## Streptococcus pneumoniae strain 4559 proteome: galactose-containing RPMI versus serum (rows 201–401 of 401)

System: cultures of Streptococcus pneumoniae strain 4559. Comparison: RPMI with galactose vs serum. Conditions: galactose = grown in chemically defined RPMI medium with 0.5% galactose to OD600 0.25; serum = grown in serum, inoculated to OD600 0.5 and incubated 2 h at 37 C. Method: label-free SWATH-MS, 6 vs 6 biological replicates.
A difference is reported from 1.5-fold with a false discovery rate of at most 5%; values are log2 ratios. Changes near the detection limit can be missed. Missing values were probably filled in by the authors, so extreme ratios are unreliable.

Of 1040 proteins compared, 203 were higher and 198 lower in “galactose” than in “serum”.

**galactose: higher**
WP_000773226.1 (DUF177 domain-containing protein)	+1.2, q=0.001
WP_000136861.1 (PTS mannose/fructose/sorbose transporter family subunit IID)	+1.1, q=0.005
WP_000517379.1 (YtxH domain-containing protein)	+1.1, q=0.004
WP_000256934.1 (16S rRNA (cytosine(967)-C(5))-methyltransferase RsmB)	+1.1, q=0.02
WP_001284639.1 (HU family DNA-binding protein)	+1.1, q=0.0006
WP_001040907.1 (hypothetical protein)	+1.1, q=0.003
WP_000661009.1 (aminotransferase class I/II-fold pyridoxal phosphate-dependent enzyme)	+1.1, q=0.002
WP_000759902.1 (ABC transporter permease)	+1.1, q=4e-05
SPCG_2061 (N-acetyldiaminopimelate deacetylase)	+1.1, q=3e-05
WP_127820890.1 (2-amino-4-hydroxy-6-hydroxymethyldihydropteridine diphosphokinase)	+1.1, q=0.0005
WP_000726146.1 (ABC transporter substrate-binding protein)	+1.1, q=6e-05
WP_000699488.1 (phosphopantothenate--cysteine ligase)	+1.1, q=0.0004
WP_001013254.1 (tRNA pseudouridine(55) synthase TruB)	+1.1, q=0.0008
WP_001036128.1 (BMP family ABC transporter substrate-binding protein)	+1.0, q=0.002
WP_000036043.1 (manganese-dependent inorganic pyrophosphatase)	+1.0, q=0.02
dapH (2,3,4,5-tetrahydropyridine-2,6-dicarboxylate N-acetyltransferase)	+1.0, q=0.002
WP_000818203.1 (peptide-methionine (R)-S-oxide reductase MsrB)	+1.0, q=5e-05
WP_000575519.1 (serine hydroxymethyltransferase)	+1.0, q=0.0002
WP_000334277.1 (glutamine--fructose-6-phosphate transaminase (isomerizing))	+1.0, q=0.001
WP_000595758.1 (hypothetical protein)	+1.0, q=0.01
WP_001844398.1 (helix-turn-helix domain-containing protein)	+1.0, q=0.001
WP_000958770.1 (ATP-binding cassette domain-containing protein)	+1.0, q=0.004
argS (Arginine--tRNA ligase)	+1.0, q=0.0001
WP_000869675.1 (aspartate kinase)	+1.0, q=6e-05
WP_001102216.1 (proteinase)	+1.0, q=0.007
WP_000692438.1 (homoserine kinase)	+1.0, q=0.002
WP_000451134.1 (50S ribosomal protein L11 methyltransferase)	+0.9, q=0.01
WP_139665154.1 (LPXTG cell wall anchor domain-containing protein)	+0.9, q=0.007
WP_001105899.1 (ribosome maturation factor RimM)	+0.9, q=0.0003
WP_000451369.1 (class 1b ribonucleoside-diphosphate reductase subunit beta)	+0.9, q=0.02
WP_000401770.1 (bifunctional oligoribonuclease/PAP phosphatase NrnA)	+0.9, q=0.03
WP_001042814.1 (pyruvate kinase)	+0.9, q=0.001
WP_000725133.1 (hypothetical protein)	+0.9, q=0.006
WP_000164111.1 (translational GTPase TypA)	+0.9, q=0.01
WP_001278301.1 (HIT family protein)	+0.9, q=0.05
WP_000889093.1 (arsenate reductase family protein)	+0.9, q=0.0001
WP_000125400.1 (ABC transporter ATP-binding protein)	+0.9, q=0.03
WP_000081011.1 (NAD(P)/FAD-dependent oxidoreductase)	+0.9, q=0.002
pepT (Peptidase T)	+0.9, q=0.002
WP_001130036.1 (hypothetical protein)	+0.9, q=0.03
WP_000053385.1 (cell division protein SepF)	+0.9, q=0.009
WP_000361173.1 (phosphoribosylformylglycinamidine synthase)	+0.9, q=6e-05
WP_139665157.1 (helicase-exonuclease AddAB subunit AddA)	+0.9, q=0.006
WP_000090781.1 (30S ribosomal protein S13)	+0.9, q=0.03
nox (NADH oxidase)	+0.8, q=6e-05
WP_000638502.1 (2-C-methyl-D-erythritol 4-phosphate cytidylyltransferase)	+0.8, q=0.003
WP_000856512.1 (diaminopimelate decarboxylase)	+0.8, q=0.003
WP_000283118.1 (nicotinate phosphoribosyltransferase)	+0.8, q=0.004
WP_000850938.1 (protein DpnD)	+0.8, q=0.04
WP_001283896.1 (TrkA family potassium uptake protein)	+0.8, q=0.002
WP_000220633.1 (amidophosphoribosyltransferase)	+0.8, q=0.02
WP_000143443.1 (purine-nucleoside phosphorylase)	+0.8, q=0.03
WP_000359036.1 (F0F1 ATP synthase subunit delta)	+0.8, q=0.05
WP_000094360.1 (F0F1 ATP synthase subunit beta)	+0.8, q=0.01
WP_000523245.1 (class 1b ribonucleoside-diphosphate reductase subunit alpha)	+0.8, q=0.0002
WP_000212522.1 (LacI family DNA-binding transcriptional regulator)	+0.8, q=0.0008
WP_000411764.1 (acetolactate synthase large subunit)	+0.8, q=0.008
WP_000085660.1 (methionine ABC transporter ATP-binding protein)	+0.8, q=0.002
WP_001274000.1 (30S ribosomal protein S20)	+0.8, q=0.01
WP_001283813.1 (ribose-phosphate diphosphokinase)	+0.8, q=0.009
purM (Phosphoribosylformylglycinamidine cyclo-ligase)	+0.8, q=0.02
WP_000062219.1 (ABC transporter ATP-binding protein)	+0.8, q=0.009
WP_000792154.1 (peptide ABC transporter substrate-binding protein)	+0.8, q=0.0008
WP_000109217.1 (phosphate ABC transporter ATP-binding protein)	+0.8, q=0.0002
WP_000794778.1 (bifunctional hydroxymethylpyrimidine kinase/phosphomethylpyrimidine kinase)	+0.8, q=0.02
WP_000090347.1 (elongation factor G)	+0.8, q=0.0004
WP_000157154.1 (lactoylglutathione lyase)	+0.8, q=0.03
WP_000241398.1 (DJ-1/PfpI family protein)	+0.8, q=0.004
WP_000032273.1 (transcription termination/antitermination protein NusA)	+0.8, q=0.006
WP_000681292.1 (CYTH domain-containing protein)	+0.8, q=0.01
WP_000936187.1 (GntR family transcriptional regulator)	+0.7, q=0.02
WP_001043002.1 (arginine repressor)	+0.7, q=0.009
WP_000864059.1 (3-deoxy-7-phosphoheptulonate synthase)	+0.7, q=0.002
WP_000382327.1 (single-stranded-DNA-specific exonuclease RecJ)	+0.7, q=0.03
WP_000590970.1 (amino acid ABC transporter ATP-binding protein)	+0.7, q=0.03
WP_001227083.1 (UDP-N-acetylglucosamine 1-carboxyvinyltransferase)	+0.7, q=0.002
WP_000339018.1 (bifunctional Cof-type HAD-IIB family hydrolase/peptidylprolyl isomerase)	+0.7, q=0.03
WP_000455537.1 (GNAT family N-acetyltransferase)	+0.7, q=0.03
thrS (Threonine--tRNA ligase)	+0.7, q=0.0008
proA (Gamma-glutamyl phosphate reductase)	+0.7, q=0.009
WP_000864220.1 (50S ribosomal protein L9)	+0.7, q=0.02
WP_001813261.1 (phenylalanine--tRNA ligase subunit alpha)	+0.7, q=0.04
WP_000357836.1 (Hsp33 family molecular chaperone HslO)	+0.7, q=0.01
rpsB (Small ribosomal subunit protein uS2)	+0.7, q=0.003
tmk (Thymidylate kinase)	+0.7, q=0.005
macP (Penicillin-binding protein 2a activator MacP)	+0.7, q=0.004
WP_000560728.1 (CBS domain-containing protein)	+0.7, q=0.02
WP_000852948.1 (ketoacyl-ACP synthase III)	+0.6, q=0.003
dnaK (Chaperone protein DnaK)	+0.6, q=0.001
WP_000137358.1 (dihydroxy-acid dehydratase)	+0.6, q=0.003
WP_001844277.1 (DUF969 domain-containing protein)	+0.6, q=0.03
WP_000138517.1 (pyridoxal 5'-phosphate synthase lyase subunit PdxS)	+0.6, q=0.03
WP_001262223.1 (ribosome recycling factor)	+0.6, q=0.02
WP_000867615.1 (DEAD/DEAH box helicase)	+0.6, q=0.03
WP_000067860.1 (transketolase)	+0.6, q=0.005
WP_000775849.1 (histidine--tRNA ligase)	+0.6, q=0.008
WP_000908156.1 (multidrug efflux ABC transporter subunit PatA)	+0.6, q=0.04
WP_000724832.1 (UDP-N-acetylglucosamine--N-acetylmuramyl-(pentapeptide) pyrophosphoryl-undecaprenol N-acetylglucosamine transferase)	+0.6, q=0.02
ftsZ (Cell division protein FtsZ)	+0.6, q=0.01
WP_000065990.1 (YlbF/YmcA family competence regulator)	+0.6, q=0.005
WP_001151785.1 (30S ribosomal protein S6)	+0.6, q=0.007
WP_000627748.1 (SAM-dependent DNA methyltransferase)	+0.6, q=0.02
WP_001287278.1 (50S ribosomal protein L10)	+0.6, q=0.01

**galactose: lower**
WP_000895736.1 (zinc metalloprotease HtpX)	-1.3, q=0.004
WP_001063387.1 (ATP-dependent Clp protease ATP-binding subunit)	-1.2, q=0.0003
WP_000151313.1 (nicotinate-nucleotide adenylyltransferase)	-1.2, q=0.009
WP_000571283.1 (ABC transporter ATP-binding protein)	-1.2, q=7e-05
WP_000778714.1 (UDP-N-acetylmuramoyl-tripeptide--D-alanyl-D-alanine ligase)	-1.2, q=7e-05
WP_000170191.1 (insulinase family protein)	-1.2, q=0.0001
WP_000196555.1 (beta-galactosidase)	-1.2, q=0.0003
WP_000079358.1 (DUF956 family protein)	-1.2, q=0.04
WP_000229959.1 (sn-glycerol-3-phosphate ABC transporter ATP-binding protein UgpC)	-1.1, q=0.0003
WP_000526245.1 (hypothetical protein)	-1.1, q=0.007
WP_000866698.1 (response regulator transcription factor)	-1.1, q=0.001
WP_000521411.1 (phosphoglucosamine mutase)	-1.1, q=0.0009
WP_000363054.1 (methylenetetrahydrofolate--tRNA-(uracil(54)-C(5))-methyltransferase (FADH(2)-oxidizing) TrmFO)	-1.1, q=0.0002
WP_000649422.1 (galactose mutarotase)	-1.1, q=0.005
WP_001227738.1 (DUF1002 domain-containing protein)	-1.1, q=0.0001
WP_001812010.1 (uracil phosphoribosyltransferase)	-1.1, q=4e-06
WP_000689596.1 (S1 RNA-binding domain-containing protein)	-1.1, q=0.04
WP_000030213.1 (alkaline shock response membrane anchor protein AmaP)	-1.1, q=1e-05
WP_000071389.1 (PolC-type DNA polymerase III)	-1.1, q=0.006
WP_000429299.1 (ribose-5-phosphate isomerase RpiA)	-1.1, q=0.01
WP_045605469.1 (bifunctional folylpolyglutamate synthase/dihydrofolate synthase)	-1.1, q=0.004
trmD (tRNA (guanine-N(1)-)-methyltransferase)	-1.0, q=0.0006
WP_000422599.1 (YihA family ribosome biogenesis GTP-binding protein)	-1.0, q=0.0007
WP_001126409.1 (carbamoyl-phosphate synthase large subunit)	-1.0, q=2e-05
dapB (4-hydroxy-tetrahydrodipicolinate reductase)	-1.0, q=0.008
WP_000499607.1 (adenylosuccinate synthetase)	-1.0, q=0.05
WP_000537365.1 (sodium/solute symporter)	-1.0, q=0.0003
WP_001041150.1 (DUF1642 domain-containing protein)	-1.0, q=0.0006
WP_000201300.1 (ribosome biogenesis GTPase YlqF)	-1.0, q=0.003
WP_000054195.1 (ABC transporter ATP-binding protein)	-1.0, q=0.001
WP_001218480.1 (SUF system NifU family Fe-S cluster assembly protein)	-1.0, q=0.02
WP_001808667.1 (sugar ABC transporter permease)	-1.0, q=0.02
WP_139665152.1 (peptidase S74)	-1.0, q=0.008
WP_000639662.1 (cysteine desulfurase)	-1.0, q=0.001
WP_000119707.1 (DUF1912 family protein)	-1.0, q=0.02
accA (Acetyl-coenzyme A carboxylase carboxyl transferase subunit alpha)	-1.0, q=0.0004
WP_000278879.1 (response regulator transcription factor)	-1.0, q=0.003
WP_001041974.1 (UPF0223 family protein)	-1.0, q=0.04
WP_000649468.1 (zinc-dependent alcohol dehydrogenase family protein)	-1.0, q=6e-05
WP_000950139.1 (glycogen/starch/alpha-glucan family phosphorylase)	-1.0, q=0.0001
WP_000609886.1 (ribitol-5-phosphate dehydrogenase)	-0.9, q=0.01
WP_001123793.1 (bifunctional (p)ppGpp synthetase/guanosine-3',5'-bis(diphosphate) 3'-pyrophosphohydrolase)	-0.9, q=0.01
WP_001813535.1 (Holliday junction branch migration DNA helicase RuvB)	-0.9, q=0.009
WP_000220953.1 (tRNA uridine-5-carboxymethylaminomethyl(34) synthesis enzyme MnmG)	-0.9, q=0.0001
WP_000638907.1 (cysteine desulfurase)	-0.9, q=0.03
WP_000251325.1 (beta-N-acetylhexosaminidase)	-0.9, q=0.01
spxB (Pyruvate oxidase)	-0.9, q=6e-05
WP_000448724.1 (alpha-ketoacid dehydrogenase subunit beta)	-0.9, q=0.003
WP_001217828.1 (glycerol dehydrogenase)	-0.9, q=0.03
WP_001093619.1 (helix-turn-helix transcriptional regulator)	-0.9, q=0.03
WP_001287234.1 (class I SAM-dependent methyltransferase)	-0.9, q=0.01
WP_000246083.1 (cytidine deaminase)	-0.9, q=0.04
WP_000064115.1 (Asp23/Gls24 family envelope stress response protein)	-0.9, q=0.001
WP_000599107.1 (ribosome-associated translation inhibitor RaiA)	-0.8, q=0.003
WP_001285232.1 (tRNA guanosine(34) transglycosylase Tgt)	-0.8, q=0.003
WP_000185298.1 (PTS mannose/fructose/sorbose transporter family subunit IID)	-0.8, q=0.008
WP_000129715.1 (cystathionine beta-lyase)	-0.8, q=0.002
WP_001041390.1 (YlxQ-related RNA-binding protein)	-0.8, q=0.02
WP_000079148.1 (universal stress protein)	-0.8, q=0.04
WP_001203672.1 (transcriptional repressor NrdR)	-0.8, q=0.03
WP_000808436.1 (hypothetical protein)	-0.8, q=0.004
WP_000164301.1 (ROK family protein)	-0.8, q=0.01
WP_000974746.1 (superoxide dismutase)	-0.8, q=0.005
WP_000727952.1 (peptidylprolyl isomerase PrsA)	-0.8, q=0.0004
lytA (Autolysin)	-0.8, q=0.0002
WP_073176637.1 (DNA repair protein RadA)	-0.8, q=0.02
WP_000671113.1 (DEAD/DEAH box helicase)	-0.8, q=0.0003
WP_000061641.1	-0.8, q=0.002
WP_000255769.1 (heat-inducible transcriptional repressor HrcA)	-0.8, q=0.02
WP_001808536.1 (DNA translocase FtsK)	-0.8, q=0.04
deoC (Deoxyribose-phosphate aldolase)	-0.8, q=0.01
WP_000873985.1 (lipoate--protein ligase)	-0.8, q=0.003
ligA (DNA ligase)	-0.8, q=0.005
atpB (V-type ATP synthase beta chain)	-0.8, q=0.003
WP_000238265.1 (GntR family transcriptional regulator)	-0.8, q=0.03
WP_000032220.1 (valine--tRNA ligase)	-0.8, q=0.0005
WP_001245377.1 (ABC transporter permease)	-0.8, q=0.03
WP_000360333.1 (MurR/RpiR family transcriptional regulator)	-0.7, q=0.009
WP_000268654.1 (CBS domain-containing protein)	-0.7, q=0.01
WP_000632768.1 (tRNA uridine-5-carboxymethylaminomethyl(34) synthesis GTPase MnmE)	-0.7, q=0.004
WP_000520642.1 (response regulator transcription factor)	-0.7, q=0.01
WP_000724960.1 (amino acid ABC transporter substrate-binding protein)	-0.7, q=0.004
WP_000986393.1 (transketolase family protein, partial)	-0.7, q=0.03
WP_001051780.1 (DUF3042 family protein)	-0.7, q=0.0004
WP_000170936.1 (orotate phosphoribosyltransferase)	-0.7, q=0.003
WP_000833735.1 (zinc-binding dehydrogenase)	-0.7, q=0.001
WP_001218707.1 (redox-regulated ATPase YchF)	-0.7, q=0.005
WP_000969454.1 (agmatine deiminase)	-0.7, q=0.05
WP_000660615.1 (chromosomal replication initiator protein DnaA)	-0.7, q=0.01
WP_000992855.1 (DNA helicase PcrA)	-0.7, q=0.003
WP_000774063.1 (beta-ketoacyl-ACP synthase II)	-0.7, q=0.003
WP_074017583.1 (tRNA dihydrouridine synthase DusB)	-0.7, q=0.01
WP_000114489.1 (Fe-S cluster assembly ATPase SufC)	-0.7, q=0.008
WP_000248712.1 (Gfo/Idh/MocA family oxidoreductase)	-0.7, q=0.002
WP_000903548.1 (SIS domain-containing protein)	-0.6, q=0.002
prfC (Peptide chain release factor 3)	-0.6, q=0.009
WP_000815629.1 (magnesium transporter CorA family protein)	-0.6, q=0.04
WP_001173353.1 (acetyl-CoA carboxylase carboxyltransferase subunit beta)	-0.6, q=0.01